Title: peptidyl-tRNA hydrolase (I79_010731) in Cricetulus griseus

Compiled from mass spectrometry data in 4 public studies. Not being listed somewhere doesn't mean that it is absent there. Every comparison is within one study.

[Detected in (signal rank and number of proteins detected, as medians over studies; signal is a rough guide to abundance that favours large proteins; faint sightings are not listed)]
  CHO-K1GS cells	no. 1100 of 4700 (1 study)
  CHO-K1 cells	no. 1800 of 4400 (3 studies, 1200 to 2300)

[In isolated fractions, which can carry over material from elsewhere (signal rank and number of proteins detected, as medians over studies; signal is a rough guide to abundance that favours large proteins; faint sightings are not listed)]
  CHO cells, subcellular fractions pooled	no. 640 of 4600 (1 study)